Septum site-determining protein MinD (minD), Bordetella pertussis [Q7VU92]

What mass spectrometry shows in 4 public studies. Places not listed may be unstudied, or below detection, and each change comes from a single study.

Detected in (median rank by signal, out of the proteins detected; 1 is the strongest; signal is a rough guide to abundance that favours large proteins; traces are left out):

- cultured cells	#78 of 1500 (4 studies, 37 to 180)

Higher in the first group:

- Bordetella pertussis Tohama I cells grown in Stainer-Scholte medium; 50 mM MgSO4 modulating conditions vs non-modulating conditions, in wild type: 1.5-fold (n=5)

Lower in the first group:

- TCA-precipitated culture supernatant of Bordetella pertussis Tohama I grown in Stainer-Scholte medium; JN1 rplN 5'-UTR mutant vs wild type: 1.8-fold (n=3)